Schizosaccharomyces pombe atp11 (Protein atp11, mitochondrial) [P87127]

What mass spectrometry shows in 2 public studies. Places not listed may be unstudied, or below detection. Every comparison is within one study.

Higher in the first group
- thiamine (4 h, slp1 repression) vs 0 h — fission yeast p41-nmt1:slp1 cells grown in EMM — 1.5x (n=4)
- thiamine (5 h, slp1 repression) vs 0 h — fission yeast p41-nmt1:slp1 cells grown in EMM — 1.7x (n=4)
- thiamine (6 h, slp1 repression) vs 0 h — fission yeast p41-nmt1:slp1 cells grown in EMM — 2.1x (n=4)
- phosphate-free medium for 8 h vs before starvation — Schizosaccharomyces pombe whole-cell lysates — 1.3x
- phosphate-free medium for 12 h vs before starvation — Schizosaccharomyces pombe whole-cell lysates — 1.3x
- phosphate-free medium for 24 h vs before starvation — Schizosaccharomyces pombe whole-cell lysates — 1.5x